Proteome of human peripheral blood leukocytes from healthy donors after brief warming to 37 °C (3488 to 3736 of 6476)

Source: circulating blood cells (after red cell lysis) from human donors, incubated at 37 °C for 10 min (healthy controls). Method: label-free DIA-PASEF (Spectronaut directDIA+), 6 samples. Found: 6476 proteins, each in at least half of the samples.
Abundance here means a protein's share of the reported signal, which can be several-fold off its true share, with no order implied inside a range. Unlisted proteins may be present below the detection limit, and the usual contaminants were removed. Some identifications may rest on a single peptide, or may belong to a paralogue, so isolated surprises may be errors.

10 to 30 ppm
gene	accession	name
ABI3	Q9P2A4	ABI gene family member 3
ACACA	Q13085	Acetyl-CoA carboxylase 1
ACOT7	O00154	Cytosolic acyl coenzyme A thioester hydrolase
ACYP2	P14621	Acylphosphatase-2
AGO4	Q9HCK5	Protein argonaute-4
ALDH1B1	P30837	Aldehyde dehydrogenase X, mitochondrial
ANKZF1	Q9H8Y5	tRNA endonuclease ANKZF1
ARAF	P10398	Serine/threonine-protein kinase A-Raf
ARAP3	Q8WWN8	Arf-GAP with Rho-GAP domain, ANK repeat and PH domain-containing protein 3
ARL6IP6	Q8N6S5	ADP-ribosylation factor-like protein 6-interacting protein 6
ASMTL	O95671	Probable bifunctional dTTP/UTP pyrophosphatase/methyltransferase protein
ATL2	Q8NHH9	Atlastin-2
ATP8B4	Q8TF62	Probable phospholipid-transporting ATPase IM
AZI2	Q9H6S1	5-azacytidine-induced protein 2
B3GAT3	O94766	Galactosylgalactosylxylosylprotein 3-beta-glucuronosyltransferase 3
BABAM1	Q9NWV8	BRISC and BRCA1-A complex member 1
BCAS2	O75934	Pre-mRNA-splicing factor SPF27
BCR	P11274	Breakpoint cluster region protein
BET1	O15155	BET1 homolog
BOD1L1	Q8NFC6	Biorientation of chromosomes in cell division protein 1-like 1
BPNT2	Q9NX62	Golgi-resident adenosine 3',5'-bisphosphate 3'-phosphatase
BRD8	Q9H0E9	Bromodomain-containing protein 8
C16orf54	Q6UWD8	Transmembrane protein C16orf54
C1GALT1	Q9NS00	Glycoprotein-N-acetylgalactosamine 3-beta-galactosyltransferase 1
C2CD5	Q86YS7	C2 domain-containing protein 5
CAB39L	Q9H9S4	Calcium-binding protein 39-like
CAMLG	P49069	Guided entry of tail-anchored proteins factor CAMLG
CARM1	Q86X55	Histone-arginine methyltransferase CARM1
CCNL1	Q9UK58	Cyclin-L1
CCPG1	Q9ULG6	Cell cycle progression protein 1
CD226	Q15762	CD226 antigen
CD33	P20138	Myeloid cell surface antigen CD33
CDC123	O75794	Translation initiation factor eIF2 assembly protein
CDC40	O60508	Pre-mRNA-processing factor 17
CDKN1B	P46527	Cyclin-dependent kinase inhibitor 1B
CDKN2C	P42773	Cyclin-dependent kinase 4 inhibitor C
CFAP20	Q9Y6A4	Cilia- and flagella-associated protein 20
CHUK	O15111	Inhibitor of nuclear factor kappa-B kinase subunit alpha
CLP1	Q92989	Polyribonucleotide 5'-hydroxyl-kinase Clp1
CMC2	Q9NRP2	COX assembly mitochondrial protein 2 homolog
CMTM6	Q9NX76	CKLF-like MARVEL transmembrane domain-containing protein 6
CNOT2	Q9NZN8	CCR4-NOT transcription complex subunit 2
COMMD3	Q9UBI1	COMM domain-containing protein 3
CPQ	Q9Y646	Carboxypeptidase Q
CPVL	Q9H3G5	Probable serine carboxypeptidase CPVL
CSTF1	Q05048	Cleavage stimulation factor subunit 1
CTR9	Q6PD62	RNA polymerase-associated protein CTR9 homolog
DAPP1	Q9UN19	Dual adapter for phosphotyrosine and 3-phosphotyrosine and 3-phosphoinositide
DDX41	Q9UJV9	Probable ATP-dependent RNA helicase DDX41
DHCR7	Q9UBM7	7-dehydrocholesterol reductase
DMAC1	Q96GE9	Distal membrane-arm assembly complex protein 1
DNAJB2	P25686	DnaJ homolog subfamily B member 2
DNMT1	P26358	DNA (cytosine-5)-methyltransferase 1
DNTTIP1	Q9H147	Deoxynucleotidyltransferase terminal-interacting protein 1
DPF2	Q92785	Zinc finger protein ubi-d4
DSP	P15924	Desmoplakin
DTD1	Q8TEA8	D-aminoacyl-tRNA deacylase 1
DYNLT1	P63172	Dynein light chain Tctex-type 1
DYRK1A	Q13627	Dual specificity tyrosine-phosphorylation-regulated kinase 1A
EEFSEC	P57772	Selenocysteine-specific elongation factor
EEPD1	Q7L9B9	Endonuclease/exonuclease/phosphatase family domain-containing protein 1
EIF2B4	Q9UI10	Translation initiation factor eIF2B subunit delta
EIF4E2	O60573	Eukaryotic translation initiation factor 4E type 2
ELOVL1	Q9BW60	Very long chain fatty acid elongase 1
EXOSC4	Q9NPD3	Exosome complex component RRP41
FAM76B	Q5HYJ3	Protein FAM76B
FDXR	P22570	NADPH:adrenodoxin oxidoreductase, mitochondrial
FECH	P22830	Ferrochelatase, mitochondrial
FLAD1	Q8NFF5	FAD synthase
GALK2	Q01415	N-acetylgalactosamine kinase
GATAD2B	Q8WXI9	Transcriptional repressor p66-beta
GDE1	Q9NZC3	Glycerophosphodiester phosphodiesterase 1
GGA3	Q9NZ52	ADP-ribosylation factor-binding protein GGA3
GIMAP7	Q8NHV1	GTPase IMAP family member 7
GIMAP8	Q8ND71	GTPase IMAP family member 8
GNPDA2	Q8TDQ7	Glucosamine-6-phosphate deaminase 2
GOSR1	O95249	Golgi SNAP receptor complex member 1
GSTZ1	A0A0A0MR33	Maleylacetoacetate isomerase
GTPBP10	A4D1E9	GTP-binding protein 10
GZMK	P49863	Granzyme K
HGSNAT	Q68CP4	Heparan-alpha-glucosaminide N-acetyltransferase
HLA-DQB1	P01920	HLA class II histocompatibility antigen, DQ beta 1 chain
HSPA14	Q0VDF9	Heat shock 70 kDa protein 14
HSPA4L	O95757	Heat shock 70 kDa protein 4L
ICAM2	P13598	Intercellular adhesion molecule 2
IGF2BP2	Q9Y6M1	Insulin-like growth factor 2 mRNA-binding protein 2
IGHG3	P01860	Immunoglobulin heavy constant gamma 3
IGKV4-1	P06312	Immunoglobulin kappa variable 4-1
IGLV1-51	P01701	Immunoglobulin lambda variable 1-51
IL1RN	P18510	Interleukin-1 receptor antagonist protein
INHBA	P08476	Inhibin beta A chain
INTS10	Q9NVR2	Integrator complex subunit 10
IRF2	P14316	Interferon regulatory factor 2
IRF9	A0A8V8TMJ8	Interferon regulatory factor 9
ISOC2	Q96AB3	Isochorismatase domain-containing protein 2
ITIH2	P19823	Inter-alpha-trypsin inhibitor heavy chain H2
JTB	O76095	Protein JTB
KALRN	O60229	Kalirin
KIF13B	Q9NQT8	Kinesin-like protein KIF13B
KYNU	Q16719	Kynureninase
LDAH	Q9H6V9	Lipid droplet-associated hydrolase
LILRA2	Q8N149	Leukocyte immunoglobulin-like receptor subfamily A member 2
LPGAT1	Q92604	Acyl-CoA:lysophosphatidylglycerol acyltransferase 1
MAFG	O15525	Transcription factor MafG
MAP3K5	Q99683	Mitogen-activated protein kinase kinase kinase 5
MARK3	P27448	MAP/microtubule affinity-regulating kinase 3
MAU2	Q9Y6X3	MAU2 chromatid cohesion factor homolog
MCCC1	Q96RQ3	Methylcrotonoyl-CoA carboxylase subunit alpha, mitochondrial
MCRIP1	C9JLW8	Mapk-regulated corepressor-interacting protein 1
MEPCE	Q7L2J0	7SK snRNA methylphosphate capping enzyme
METTL16	Q86W50	RNA N(6)-adenosine-methyltransferase METTL16
MMAB	Q96EY8	Corrinoid adenosyltransferase MMAB
MRPL37	Q9BZE1	Large ribosomal subunit protein mL37
MRPL38	Q96DV4	Large ribosomal subunit protein mL38
MRPL58	Q14197	Large ribosomal subunit protein mL62
MSRB2	Q9Y3D2	Methionine-R-sulfoxide reductase B2, mitochondrial
MTA1	Q13330	Metastasis-associated protein MTA1
MX1	P20591	Interferon-induced GTP-binding protein Mx1
NAA80	Q93015	N-alpha-acetyltransferase 80
NAT1	P18440	Arylamine N-acetyltransferase 1
NAT10	Q9H0A0	RNA cytidine acetyltransferase
NBN	O60934	Nibrin
NDUFA3	O95167	NADH dehydrogenase [ubiquinone] 1 alpha subcomplex subunit 3
NDUFA6	P56556	NADH dehydrogenase [ubiquinone] 1 alpha subcomplex subunit 6
NEDD1	Q8NHV4	Protein NEDD1
NEDD4L	Q96PU5	E3 ubiquitin-protein ligase NEDD4-like
NEMF	O60524	Ribosome quality control complex subunit NEMF
NHLRC3	Q5JS37	NHL repeat-containing protein 3
NRBP1	Q9UHY1	Nuclear receptor-binding protein
NUBP2	Q9Y5Y2	Cytosolic Fe-S cluster assembly factor NUBP2
NUDT18	Q6ZVK8	8-oxo-dGDP phosphatase NUDT18
NUP35	Q8NFH5	Nucleoporin NUP35
NUP58	Q9BVL2	Nucleoporin p58/p45
PARL	Q9H300	Presenilin-associated rhomboid-like protein, mitochondrial
PBRM1	Q86U86	Protein polybromo-1
PCCB	P05166	Propionyl-CoA carboxylase beta chain, mitochondrial
PDE6D	O43924	Retinal rod rhodopsin-sensitive cGMP 3',5'-cyclic phosphodiesterase subunit delta
PDGFA	P04085	Platelet-derived growth factor subunit A
PDPR	Q8NCN5	Pyruvate dehydrogenase phosphatase regulatory subunit, mitochondrial
PF4V1	P10720	Platelet factor 4 variant
PFKFB3	Q16875	6-phosphofructo-2-kinase/fructose-2,6-bisphosphatase 3
PHF6	Q8IWS0	PHD finger protein 6
PIGK	Q92643	GPI-anchor transamidase
PIGS	Q96S52	GPI-anchor transamidase component PIGS
PIGU	Q9H490	GPI-anchor transamidase component PIGU
PIH1D1	Q9NWS0	PIH1 domain-containing protein 1
PIK3CB	P42338	Phosphatidylinositol 4,5-bisphosphate 3-kinase catalytic subunit beta isoform
PIK3CG	P48736	Phosphatidylinositol 4,5-bisphosphate 3-kinase catalytic subunit gamma isoform
PLXNB2	O15031	Plexin-B2
POFUT2	Q9Y2G5	GDP-fucose protein O-fucosyltransferase 2
POLDIP2	Q9Y2S7	Polymerase delta-interacting protein 2
POLR2G	P62487	DNA-directed RNA polymerase II subunit RPB7
POLR2H	P52434	DNA-directed RNA polymerases I, II, and III subunit RPABC3
POLR2J/POLR2J3	P52435	DNA-directed RNA polymerase II subunit RPB11-a
POLR2L	P62875	DNA-directed RNA polymerases I, II, and III subunit RPABC5
PPIL3	Q9H2H8	Peptidyl-prolyl cis-trans isomerase-like 3
PPP2R2D	Q66LE6	Serine/threonine-protein phosphatase 2A 55 kDa regulatory subunit B delta isoform
PPP3CC	P48454	Serine/threonine-protein phosphatase 2B catalytic subunit gamma isoform
PPT1	P50897	Palmitoyl-protein thioesterase 1
PPWD1	Q96BP3	Peptidylprolyl isomerase domain and WD repeat-containing protein 1
PRKCA	P17252	Protein kinase C alpha type
PRP4K	Q13523	Serine/threonine-protein kinase PRP4 homolog
PTPN22	Q9Y2R2	Tyrosine-protein phosphatase non-receptor type 22
PTPRCAP	Q14761	Protein tyrosine phosphatase receptor type C-associated protein
QNG1	Q5T6V5	Queuosine 5'-phosphate N-glycosylase/hydrolase
RAB28	P51157	Ras-related protein Rab-28
RABGAP1L	A0A804HKD7	Rab GTPase-activating protein 1-like
RANBP9	Q96S59	Ran-binding protein 9
RBP4	P02753	Retinol-binding protein 4
RFT1	Q96AA3	Man(5)GlcNAc(2)-PP-dolichol translocation protein RFT1
RINL	Q6ZS11	Ras and Rab interactor-like protein
RNASEH2C	Q8TDP1	Ribonuclease H2 subunit C
RPL37A	P61513	Large ribosomal subunit protein eL43
RPS6KA2	F2Z2J1	Ribosomal protein S6 kinase
RSF1	Q96T23	Remodeling and spacing factor 1
RUSF1	Q96GQ5	RUS family member 1
SAP130	A0A2R8YDB8	Sin3A associated protein 130
SARS2	Q9NP81	Serine--tRNA ligase, mitochondrial
SCRIB	Q14160	Protein scribble homolog
SERINC3	Q13530	Serine incorporator 3
SERPINC1	P01008	Antithrombin-III
SGF29	Q96ES7	SAGA-associated factor 29
SH3BP2	P78314	SH3 domain-binding protein 2
SHPK	Q9UHJ6	Sedoheptulokinase
SLAIN2	Q9P270	SLAIN motif-containing protein 2
SLC12A6	Q9UHW9	Solute carrier family 12 member 6
SLC25A22	Q9H936	Mitochondrial glutamate carrier 1
SLC35A5	Q9BS91	UDP-sugar transporter protein SLC35A5
SLC35B2	Q8TB61	Adenosine 3'-phospho 5'-phosphosulfate transporter 1
SLC35B4	Q969S0	Nucleotide sugar transporter SLC35B4
SLC4A2	P04920	Anion exchange protein 2
SLC9A9	Q8IVB4	Sodium/hydrogen exchanger 9
SMG5	Q9UPR3	Nonsense-mediated mRNA decay factor SMG5
SNX11	Q9Y5W9	Sorting nexin-11
SRSF11	Q05519	Serine/arginine-rich splicing factor 11
SS18	Q15532	Protein SSXT
STAG1	Q8WVM7	Cohesin subunit SA-1
STAT5A	P42229	Signal transducer and activator of transcription 5A
STAU1	O95793	Double-stranded RNA-binding protein Staufen homolog 1
STX10	O60499	Syntaxin-10
STX6	O43752	Syntaxin-6
TADA2B	Q86TJ2	Transcriptional adapter 2-beta
TBC1D1	Q86TI0	TBC1 domain family member 1
TBC1D17	Q9HA65	TBC1 domain family member 17
TBC1D22A	Q8WUA7	TBC1 domain family member 22A
TBC1D24	Q9ULP9	TBC1 domain family member 24
TBC1D9	Q6ZT07	TBC1 domain family member 9
TBCE	Q15813	Tubulin-specific chaperone E
TBCEL	Q5QJ74	Tubulin-specific chaperone cofactor E-like protein
TEX10	Q9NXF1	Testis-expressed protein 10
TEX264	Q9Y6I9	Testis-expressed protein 264
THAP12	O43422	52 kDa repressor of the inhibitor of the protein kinase
TIMM10	P62072	Mitochondrial import inner membrane translocase subunit Tim10
TK2	O00142	Thymidine kinase 2, mitochondrial
TMED3	Q9Y3Q3	Transmembrane emp24 domain-containing protein 3
TMEM11	P17152	Transmembrane protein 11, mitochondrial
TMEM120A	Q9BXJ8	Transmembrane protein 120A
TMEM214	Q6NUQ4	Transmembrane protein 214
TMEM70	Q9BUB7	Transmembrane protein 70, mitochondrial
TMOD1	P28289	Tropomodulin-1
TNPO2	O14787	Transportin-2
TPSB2/TPSAB1	P20231	Tryptase beta-2
TRA2B	P62995	Transformer-2 protein homolog beta
TRAC	P01848	T cell receptor alpha chain constant
TRAP1	Q12931	Heat shock protein 75 kDa, mitochondrial
TRAPPC10	P48553	Trafficking protein particle complex subunit 10
TRIP12	A0A6Q8PHK0	
TRPV2	Q9Y5S1	Transient receptor potential cation channel subfamily V member 2
TSPAN9	O75954	Tetraspanin-9
TSR2	Q969E8	Pre-rRNA-processing protein TSR2 homolog
TTC9C	Q8N5M4	Tetratricopeptide repeat protein 9C
TVP23C/TVP23B	Q96ET8	Golgi apparatus membrane protein TVP23 homolog C
UBE2E1	P51965	Ubiquitin-conjugating enzyme E2 E1
UBR2	Q8IWV8	E3 ubiquitin-protein ligase UBR2
UBXN1	Q04323	UBX domain-containing protein 1
UNC119B	A6NIH7	Protein unc-119 homolog B
UPF2	Q9HAU5	Regulator of nonsense transcripts 2
USF2	Q15853	Upstream stimulatory factor 2
USP25	Q9UHP3	Ubiquitin carboxyl-terminal hydrolase 25
VAC14	Q08AM6	Protein VAC14 homolog
VKORC1	Q9BQB6	Vitamin K epoxide reductase complex subunit 1
VMA12	Q8N511	Vacuolar ATPase assembly protein VMA12
VPS45	Q9NRW7	Vacuolar protein sorting-associated protein 45
VPS54	Q9P1Q0	Vacuolar protein sorting-associated protein 54
WASH3P/WASH2P	C4AMC7	Putative WAS protein family homolog 3
WDR70	Q9NW82	WD repeat-containing protein 70
WWP2	O00308	NEDD4-like E3 ubiquitin-protein ligase WWP2
XAB2	Q9HCS7	Pre-mRNA-splicing factor SYF1
ZNF148	Q9UQR1	Zinc finger protein 148